Histone H2B (V5I1T0) in Ixodes ricinus

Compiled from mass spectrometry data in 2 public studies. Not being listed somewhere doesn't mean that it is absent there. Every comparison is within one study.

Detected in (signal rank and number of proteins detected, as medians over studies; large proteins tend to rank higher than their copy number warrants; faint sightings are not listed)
hemocytes | #85 of 220 (1 study)

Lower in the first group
two days of feeding vs unfed — midgut of Ixodes ricinus nymphs — 2.4× (n=3)
fully fed vs unfed — midgut of Ixodes ricinus nymphs — 4.9× (n=3)